ZC3H14 Zinc finger CCCH domain-containing protein 14, Homo sapiens (entries 1 to 249 of 749)

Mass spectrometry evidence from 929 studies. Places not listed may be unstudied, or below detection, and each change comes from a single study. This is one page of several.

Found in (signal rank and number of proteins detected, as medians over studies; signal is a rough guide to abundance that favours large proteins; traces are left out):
- KYSE-270 cells  rank 570 of 8300 (1 study)
- D283 Med cells  rank 690 of 9600 (1 study)
- pancreatic stroma  rank 580 of 5300 (1 study)
- SNU-C5 cells (Homo sapiens with Escherichia coli)  rank 780 of 9100 (1 study)
- SNU-C5 cells  rank 730 of 8000 (1 study)
- head and neck squamous cell carcinoma tumor  rank 840 of 9200 (1 study)
- urothelial cells (Homo sapiens with BK polyomavirus)  rank 800 of 7500 (1 study)
- renal proximal tubular epithelial cells (Homo sapiens with BK polyomavirus)  rank 840 of 7500 (1 study)
- urothelial cells  rank 890 of 7500 (1 study)
- HaCaT cells (Homo sapiens with Human alphaherpesvirus 1)  rank 790 of 5800 (1 study)
- renal proximal tubular epithelial cells  rank 900 of 7500 (1 study)
- Hep3B2.1-7 cells  rank 860 of 6600 (1 study)
- SU.86.86 cells  rank 940 of 7900 (1 study)
- SCC13 cells  rank 710 of 4400 (1 study)
- HEK293T cells (Homo sapiens with Human immunodeficiency virus 1)  rank 320 of 800 (1 study)
- 1BR3-hTERT cells  rank 990 of 7400 (1 study)
- BeWo b30 cells  rank 750 of 4000 (1 study)
- SNU-423 cells  rank 980 of 6600 (1 study)
- HCT-15 cells  rank 960 of 5900 (2 studies, 810 to 1100)
- 293T cells (Homo sapiens with Severe acute respiratory syndrome coronavirus 2)  rank 1100 of 7600 (1 study)
- cancer cell lines  rank 1100 of 6900 (2 studies, 700 to 1400)
- embryoid bodies  rank 1100 of 7200 (1 study)
- RC-K8 cells  rank 1200 of 7800 (1 study)
- T2 cells  rank 920 of 4700 (1 study)
- MCF7 and T47D cells  rank 1200 of 7400 (1 study)
- COR-L24 cells  rank 1200 of 8500 (1 study)
- MEL202 R625G-DEG cells  rank 1200 of 7900 (1 study)
- fibroblasts (Homo sapiens with Human betaherpesvirus 5)  rank 1100 of 6900 (1 study)
- TIG-3 cells  rank 1100 of 6700 (1 study)
- mammary xenograft tumor (Homo sapiens with Mus musculus)  rank 1200 of 8100 (1 study)
- TT cells  rank 1200 of 8100 (1 study)
- NCI-H929 cells  rank 1300 of 8500 (1 study)
- CD4+ T cells  rank 1200 of 7700 (3 studies, 1100 to 2400)
- pericytes (Homo sapiens with Severe acute respiratory syndrome coronavirus 2)  rank 1100 of 6500 (1 study)
- KBM-7 cells  rank 1200 of 7500 (1 study)
- MD55A3 cells  rank 1300 of 7700 (1 study)
- pericytes (Homo sapiens with Human immunodeficiency virus 1 with Severe acute respiratory syndrome coronavirus 2)  rank 1200 of 6500 (1 study)
- prostate cancer cells  rank 1200 of 7100 (3 studies, 870 to 2800)
- ERα-CALUX cells  rank 1000 of 4700 (1 study)
- iPSC-derived neural cells  rank 1400 of 8300 (1 study)
- BT-20 cells  rank 1300 of 8100 (1 study)
- luminal progenitor cells  rank 1200 of 5800 (1 study)
- osteosarcoma cells  rank 1300 of 7100 (1 study)
- OV231 cells  rank 1300 of 7200 (1 study)
- Hs 578T cells  rank 1200 of 5600 (2 studies, 630 to 1700)
- HMC3 cells  rank 1400 of 8100 (2 studies, 1300 to 1400)
- SK-N-BE(2) cells (Homo sapiens with Human alphaherpesvirus 3)  rank 1200 of 5600 (1 study)
- K029A cells  rank 1300 of 6600 (1 study)
- 451Lu cells  rank 990 of 4000 (1 study)
- cultured breast cell line  rank 1300 of 6900 (1 study)
- N/TERT-1 keratinocytes  rank 1300 of 6900 (1 study)
- 1321N1 cells  rank 1600 of 11000 (1 study)
- hCMEC/D3 cells  rank 1200 of 5500 (2 studies, 260 to 2100)
- SW480 and SW620 cells  rank 960 of 3700 (1 study)
- A549 cells (Homo sapiens with Simian adenovirus Y25 with Severe acute respiratory syndrome coronavirus 2)  rank 1300 of 6400 (1 study)
- embryonic stem cells  rank 1400 of 7100 (6 studies, 870 to 2500)
- iPSC-derived retinal pigment epithelium  rank 1400 of 7600 (1 study)
- GSC456 glioblastoma stem cells  rank 1400 of 7000 (1 study)
- A549 cells (Homo sapiens with Human adenovirus C serotype 5)  rank 1200 of 5600 (1 study)
- testis  rank 1200 of 5700 (1 study)
- bone marrow mesenchymal stem cells  rank 1400 of 7100 (1 study)
- SW1990 cells  rank 1400 of 7000 (1 study)
- hESC-derived organoids  rank 1400 of 7200 (1 study)
- pancreatic cancer cells  rank 1300 of 6300 (3 studies, 990 to 1700)
- LNCaP AI cells  rank 1400 of 6700 (1 study)
- giant cell tumor of bone cells  rank 1400 of 7000 (1 study)
- H9 embryonic stem cells  rank 1200 of 4600 (1 study)
- RH36 cells  rank 1100 of 4300 (1 study)
- ABC-1 cells  rank 1000 of 3300 (1 study)
- urothelial tumoroids  rank 1100 of 3800 (1 study)
- EBC-1 cells  rank 1200 of 5000 (2 studies, 1000 to 1400)
- JJN-3 cells  rank 1600 of 8400 (1 study)
- LS180 cells  rank 1800 of 11000 (1 study)
- HCCLM3 cells  rank 1400 of 5800 (1 study)
- cervical squamous cell carcinoma cells  rank 1400 of 6300 (1 study)
- tumor  rank 1400 of 6200 (1 study)
- C-28/I2 cells  rank 1100 of 3800 (1 study)
- Huh7 cells (Homo sapiens with SARS coronavirus)  rank 1500 of 6500 (1 study)
- Patu-T cells  rank 970 of 2800 (1 study)
- SKOV3-IP1 cells  rank 1500 of 6300 (1 study)
- naive pluripotent stem cells  rank 1200 of 4300 (1 study)
- Ishikawa cells  rank 1500 of 6800 (1 study)
- CD34+ hematopoietic stem/progenitor cells  rank 1500 of 7000 (1 study)
- tumor pericytes  rank 1400 of 5600 (1 study)
- Ewing sarcoma cells  rank 1600 of 7300 (1 study)
- NCM460 cells  rank 680 of 1300 (1 study)
- ovarian clear cell carcinoma cells  rank 1500 of 6100 (1 study)
- ARPE-19 cells  rank 1700 of 8300 (1 study)
- A549-ACE2 cells (Homo sapiens with Severe acute respiratory syndrome coronavirus 2)  rank 1400 of 5700 (3 studies, 1300 to 2200)
- JeKo-1 cells  rank 1400 of 5500 (1 study)
- HLE-B3 cells  rank 1300 of 4600 (1 study)
- A431 cells  rank 1700 of 7900 (3 studies, 850 to 2000)
- neural progenitor cells  rank 1600 of 7300 (3 studies, 1200 to 1900)
- LM2 cells  rank 1600 of 7400 (1 study)
- A549-ACE2 cells  rank 1400 of 5700 (3 studies, 1400 to 2200)
- H460 cells  rank 1300 of 4800 (2 studies, 980 to 1600)
- KM12L4a cells  rank 1500 of 5600 (1 study)
- HEK293T cells (Homo sapiens with Human immunodeficiency virus 2)  rank 550 of 820 (1 study)
- breast cell lines  rank 940 of 2300 (1 study)
- MIA PaCa-2 cells  rank 1500 of 6100 (9 studies, middle half 1200 to 2300)
- SW48 cells  rank 1100 of 3400 (1 study)
- OMM2.3 cells  rank 1100 of 3300 (1 study)
- HAP1 cells  rank 1600 of 7100 (11 studies, middle half 1300 to 2400)
- fibroblasts (Homo sapiens with Murine respirovirus)  rank 1700 of 7300 (1 study)
- PNT1A cells  rank 1400 of 5300 (1 study)
- Huh7 cells  rank 1700 of 7300 (10 studies, middle half 1500 to 2000)
- MOLT-4 cells  rank 1500 of 5600 (2 studies, 1200 to 1700)
- OECM-1 cells  rank 1600 of 6700 (1 study)
- RKO cells  rank 1400 of 5200 (7 studies, 800 to 2100)
- gastric cancer cell lines  rank 1700 of 7500 (1 study)
- EA.hy926 cells  rank 1800 of 7900 (2 studies, 1200 to 2300)
- 1411H cells  rank 910 of 2100 (1 study)
- HT-1080 cells  rank 1800 of 8200 (3 studies, 1700 to 2800)
- MFM223 and MDA-MB-231 cells  rank 1700 of 6900 (1 study)
- NB1 cells  rank 1800 of 8300 (2 studies, 1400 to 2300)
- HK-2 cells (Homo sapiens with Severe acute respiratory syndrome coronavirus 2)  rank 1300 of 4300 (1 study)
- acute myeloid leukemia cells  rank 1300 of 4300 (1 study)
- Huh7 cells (Homo sapiens with MERS coronavirus)  rank 1700 of 6900 (1 study)
- trophectoderm-like cells  rank 1900 of 8600 (1 study)
- pancreatic neuroendocrine neoplasm  rank 1700 of 7000 (1 study)
- HEK293 cells  rank 1600 of 6000 (44 studies, middle half 1200 to 2100)
- VCaP cells  rank 1600 of 6300 (2 studies, 1200 to 2000)
- pericytes  rank 1700 of 6500 (1 study)
- SW620 cells  rank 1700 of 6500 (5 studies, 1200 to 3100)
- HaCaT cells  rank 1600 of 5800 (5 studies, 810 to 2100)
- PEO1 cells  rank 1600 of 6300 (1 study)
- stem cell-derived cerebral organoids  rank 1600 of 5600 (1 study)
- 293T cells  rank 1500 of 5400 (2 studies, 1100 to 2000)
- H1975 cells  rank 1200 of 3000 (1 study)
- HCT116 cells  rank 1600 of 5600 (30 studies, middle half 1200 to 2000)
- cholangiocytes  rank 1800 of 7500 (1 study)
- induced pluripotent stem cells  rank 1800 of 7200 (19 studies, middle half 1200 to 2300)
- Mast97 cells  rank 2000 of 8700 (1 study)
- Calu-3 cells  rank 1900 of 7400 (2 studies, 1300 to 2400)
- CuFi-5 cells  rank 1300 of 3700 (1 study)
- SK-MEL-147 cells  rank 1900 of 8000 (1 study)
- OVCAR-8 cells  rank 1700 of 6000 (3 studies, 1500 to 3000)
- 22Rv1 cells  rank 1500 of 5100 (7 studies, 920 to 3600)
- ventricular zone  rank 1100 of 2600 (1 study)
- SCaBER cells  rank 1600 of 5400 (1 study)
- NCI-H1568 cells  rank 1800 of 7200 (1 study)
- BLM cells  rank 1900 of 7700 (1 study)
- HEK293T cells  rank 1600 of 5500 (42 studies, middle half 1200 to 2000)
- Huh7 cells (Homo sapiens with Severe acute respiratory syndrome coronavirus 2)  rank 1700 of 5900 (2 studies, 1200 to 2200)
- OVCAR-3 cells  rank 1900 of 7300 (3 studies, 1400 to 2700)
- fibroblasts  rank 1800 of 7000 (4 studies, 1700 to 3200)
- MDA-MB-435 cells  rank 990 of 2000 (1 study)
- Flp-In T-REx 293 cells  rank 2000 of 8300 (1 study)
- SK-MEL-28 cells  rank 1800 of 7000 (2 studies, 1700 to 2000)
- HSC-6 cells  rank 1300 of 3200 (1 study)
- RD cells  rank 2000 of 7700 (2 studies, 1200 to 2700)
- MAST109 cells  rank 2100 of 8700 (1 study)
- iPSC-derived neuronal cells  rank 2000 of 7600 (1 study)
- mesenchymal stem cells  rank 1900 of 6900 (2 studies, 1600 to 2100)
- SH-SY5Y cells  rank 1900 of 7500 (13 studies, middle half 1900 to 2100)
- GP2d cells  rank 1800 of 6200 (1 study)
- A549-hACE2 cells  rank 1800 of 6700 (1 study)
- NBL-S cells  rank 1400 of 3900 (1 study)
- OCI-Ly1 cells  rank 2000 of 7900 (1 study)
- NCI-H2030 cells  rank 1700 of 5600 (2 studies, 1000 to 2400)
- telencephalic organoids  rank 1800 of 5900 (1 study)
- BT-549 cells  rank 1800 of 5900 (4 studies, 1500 to 2100)
- A549-hACE2 cells (Homo sapiens with Severe acute respiratory syndrome coronavirus 2)  rank 1900 of 6700 (1 study)
- U-87 MG cells  rank 2000 of 7900 (2 studies, 1800 to 2300)
- SK-N-SH cells (Homo sapiens with Severe acute respiratory syndrome coronavirus 2)  rank 1600 of 4600 (1 study)
- low-grade serous ovarian carcinoma cell lines  rank 1700 of 5500 (1 study)
- CD4+CCR6+ T cells  rank 1600 of 5000 (1 study)
- HSMM-C3 cells  rank 1500 of 4100 (1 study)
- SCC-25 cells  rank 1300 of 3300 (1 study)
- lentoid bodies  rank 2200 of 8700 (1 study)
- induced neurons  rank 1900 of 6700 (4 studies, 1400 to 3400)
- MCF-7 cells  rank 1700 of 5200 (26 studies, middle half 1300 to 1900)
- WPMY-1 cells  rank 1300 of 3100 (1 study)
- MRC-5 cells (Homo sapiens with Simian adenovirus Y25 with Severe acute respiratory syndrome coronavirus 2)  rank 1800 of 5900 (1 study)
- AC16 cells (Homo sapiens with Severe acute respiratory syndrome coronavirus 2)  rank 1500 of 4400 (1 study)
- U1 cells (Homo sapiens with Human immunodeficiency virus 1)  rank 1900 of 6400 (1 study)
- DKFZ-BT66 cells  rank 1800 of 5700 (1 study)
- Caco-2 cells  rank 1800 of 6000 (4 studies, 300 to 2600)
- neural stem cell spheroids  rank 1200 of 2600 (1 study)
- osteoblasts  rank 2000 of 7100 (1 study)
- UM-UC-3 cells  rank 1500 of 4100 (2 studies, 1400 to 1600)
- SCC61 cells  rank 1400 of 3300 (1 study)
- medulloblastoma tumor  rank 2200 of 8300 (1 study)
- PLB-985 cells  rank 1800 of 5900 (1 study)
- DKFZ-BT40 cells  rank 1800 of 5600 (1 study)
- hematopoietic stem cells  rank 1400 of 3500 (1 study)
- iPSC-derived cardiac cells  rank 2000 of 6800 (1 study)
- T-REx-293 cells  rank 2000 of 7100 (2 studies, 1900 to 2100)
- JSQ-3 cells  rank 1400 of 3300 (1 study)
- LS1034 cells  rank 2100 of 7900 (1 study)
- urothelial tumor cells  rank 1500 of 3700 (1 study)
- A431/CCKBR cells  rank 1400 of 3500 (1 study)
- cancer-associated fibroblasts  rank 2000 of 6700 (2 studies, 1900 to 2100)
- KCNR cells  rank 2300 of 8700 (1 study)
- Jurkat cells  rank 1900 of 6000 (16 studies, middle half 1400 to 2100)
- T-ALL cells  rank 1100 of 2100 (1 study)
- HFFF-TERT fibroblasts (Homo sapiens with human cytomegalovirus)  rank 1900 of 5800 (1 study)
- T24 cells  rank 1800 of 5700 (3 studies, 590 to 2100)
- SNU-387 cells  rank 1900 of 6300 (2 studies, 1400 to 2500)
- SIG-M5 cells  rank 1900 of 5800 (1 study)
- Kasumi-1 cells  rank 1700 of 5000 (2 studies, 1400 to 2100)
- SK-OV-3 cells  rank 1600 of 4400 (4 studies, 720 to 2800)
- A-498 cells  rank 2100 of 7400 (1 study)
- retinal pigment epithelium  rank 2100 of 7100 (1 study)
- SK-BR-3 cells  rank 1800 of 5600 (3 studies, 1200 to 1900)
- BJ-5ta cells  rank 2000 of 6400 (1 study)
- U937 cells  rank 1900 of 6100 (4 studies, 1800 to 2300)
- dermal fibroblasts  rank 1900 of 5900 (5 studies, 1600 to 3900)
- HPAC cells  rank 1900 of 6100 (1 study)
- KG-1a cells  rank 1900 of 6000 (1 study)
- BT-474 cells  rank 1900 of 5800 (4 studies, 1800 to 2600)
- pancreatic cancer cell lines  rank 1500 of 3500 (1 study)
- fibroblasts (Homo sapiens with human cytomegalovirus)  rank 2000 of 6600 (1 study)
- PC-3 cells  rank 2100 of 6900 (7 studies, 1500 to 3800)
- H1792 cells  rank 1400 of 2900 (1 study)
- HEK293T cells (Homo sapiens with Severe acute respiratory syndrome coronavirus 2)  rank 1800 of 5200 (1 study)
- SK-N-BE(2) cells  rank 2000 of 6600 (2 studies, 1100 to 2900)
- neurons  rank 1900 of 5800 (1 study)
- MCF10A cells  rank 2000 of 6300 (7 studies, 1800 to 2600)
- Expi293F cells  rank 1500 of 3400 (1 study)
- kidney tubules  rank 1800 of 5000 (1 study)
- PeTa cells  rank 1500 of 3700 (1 study)
- Merkel cell carcinoma xenograft tumor (Homo sapiens with Mus musculus)  rank 2600 of 11000 (1 study)
- SK-N-SH cells  rank 1500 of 3300 (1 study)
- KM12 cells  rank 1900 of 5500 (2 studies, 1400 to 2400)
- SW480 cells  rank 2100 of 6700 (8 studies, middle half 1300 to 3400)
- cultured cancer cells  rank 2300 of 8300 (1 study)
- OCI-AML3 cells  rank 2000 of 6000 (1 study)
- HFFF2 cells (Homo sapiens with Human betaherpesvirus 5)  rank 2100 of 6800 (1 study)
- neural stem cells  rank 2300 of 8400 (2 studies, 2100 to 2600)
- MDA-MB-231-LM2 cells  rank 1900 of 5600 (1 study)
- HFF-1 cells (Homo sapiens with Human betaherpesvirus 5)  rank 1800 of 5100 (1 study)
- SQ20B cells  rank 1500 of 3200 (1 study)
- HFFF-TERT fibroblasts (Homo sapiens with Human betaherpesvirus 5)  rank 2100 of 7000 (2 studies, 2100 to 2200)
- kidney tubular epithelial cells  rank 2500 of 9200 (1 study)
- HBEC3-KT cells  rank 1800 of 4600 (1 study)
- THP-1 cells  rank 1900 of 5500 (14 studies, middle half 1600 to 2200)
- hTERT RPE-1 cells  rank 2300 of 7800 (2 studies, 2000 to 2500)
- HCA2 fibroblasts  rank 1200 of 2000 (1 study)
- double-positive cells  rank 2000 of 5800 (1 study)
- MDA-MB-231 cells  rank 1800 of 4600 (34 studies, middle half 1300 to 2200)
- PSN1 cells  rank 2500 of 8900 (1 study)
- Caco-2 cells (Homo sapiens with Severe acute respiratory syndrome coronavirus 2)  rank 1900 of 5100 (4 studies, 1600 to 2500)
- A549 cells  rank 2100 of 6500 (24 studies, middle half 1600 to 2800)
- NCI-H1975 cells  rank 1900 of 5500 (2 studies, 1900 to 2000)
- U2OS cells  rank 2000 of 5900 (16 studies, middle half 1600 to 2600)
- peripheral blood leukocytes  rank 1700 of 4100 (1 study)
- foreskin fibroblasts  rank 2300 of 7200 (1 study)
- HL-60 cells  rank 2000 of 5700 (3 studies, 1700 to 2400)